== racR (DNA-binding transcriptional repressor RacR) in Escherichia coli ==

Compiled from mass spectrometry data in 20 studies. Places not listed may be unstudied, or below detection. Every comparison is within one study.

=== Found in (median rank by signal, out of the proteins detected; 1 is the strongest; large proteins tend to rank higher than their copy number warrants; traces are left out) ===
  cultured cells (Escherichia coli with Escherichia virus T7) — no. 1300 of 2700 (1 study)
  cultured cells — no. 1300 of 2500 (15 studies, middle half 1200 to 1500)
  biofilm — no. 1400 of 2400 (1 study)

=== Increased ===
  Resc4 expression vs natural metC expression, in soluble fraction of E. coli delta metC cells grown in minimal medium to stationary phase: 1.6x (n=3)

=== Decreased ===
  glucose plus casamino acids vs glucose only, argR deletion, in Escherichia coli BW25113 cells grown in M9 minimal medium: 1.5x (n=3)
  glucose plus casamino acids vs glucose only, strain LY177, in Escherichia coli cells grown in M9 minimal medium: 1.5x (n=3)

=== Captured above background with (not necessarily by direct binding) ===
  DXPS-ABP 1 adduct pull-down vs biotin control, in pull-downs from Escherichia coli MG1655 lysate with immobilized DXPS-ABP 1 adducts: 3.5x (n=3, technical repeats)